**cope-1 (Coatomer subunit epsilon), Caenorhabditis elegans**

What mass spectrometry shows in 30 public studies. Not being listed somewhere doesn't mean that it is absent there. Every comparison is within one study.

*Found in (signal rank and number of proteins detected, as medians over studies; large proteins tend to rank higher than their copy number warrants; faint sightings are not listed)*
L4 larva; #660 of 6000 (1 study)
young adult; #810 of 4900 (3 studies, 720 to 1400)
larva; #710 of 3300 (1 study)
embryo; #600 of 1900 (1 study)
whole animal; #990 of 4700 (4 studies, 530 to 1000)
dauer larva; #830 of 3100 (1 study)
whole body; #1100 of 5100 (8 studies, middle half 890 to 1400)
whole organism; #1100 of 4100 (6 studies, 800 to 1500)
intestine; #820 of 2100 (1 study)
gonad; #1000 of 2500 (1 study)
gravid adult; #1300 of 3400 (1 study)
adult worm; #1000 of 2100 (1 study)
whole worm; #850 of 1400 (1 study)

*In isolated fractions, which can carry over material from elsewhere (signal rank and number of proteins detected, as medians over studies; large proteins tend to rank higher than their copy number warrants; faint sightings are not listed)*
whole-animal lysate, insoluble fraction; #450 of 2700 (1 study)
L4 larva, mitochondria; #750 of 5900 (1 study)
whole-animal lysate, soluble fraction; #830 of 4000 (1 study)
whole animal, insoluble fraction; #900 of 3900 (1 study)

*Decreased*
adult day 10 vs adult day 1 [single whole adult Caenorhabditis elegans worms]: 1.9-fold (n=10)
day 6 vs day 0, wild type [insoluble protein aggregates from Caenorhabditis elegans]: 1.7-fold (n=3)
day 5 vs day 1 of adulthood, wild type [whole adult C. elegans worms]: 1.6-fold (n=4)
daf-2(e1370) vs wild type, both at day 15 of adulthood [whole adult C. elegans worms]: 2.7-fold (n=4)

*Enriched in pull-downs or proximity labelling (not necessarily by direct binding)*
GCN-1 pull-down vs N2 control [GFP-Trap pull-downs from Caenorhabditis elegans]: 14-fold (n=3)
TurboID::PRG-1 pull-down vs TurboID::PIE-1 3'UTR control [TurboID proximity-labelling pull-downs from adult Caenorhabditis elegans]: 2.8-fold (n=3)

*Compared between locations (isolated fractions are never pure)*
gonad vs intestine, single-worm tissue [Caenorhabditis elegans]: 1.8-fold lower (n=6)
gonad vs intestine, tissue pooled from five worms [Caenorhabditis elegans]: 1.7-fold lower (n=4)
gonad vs intestine [Caenorhabditis elegans]: 2.6-fold lower (n=3)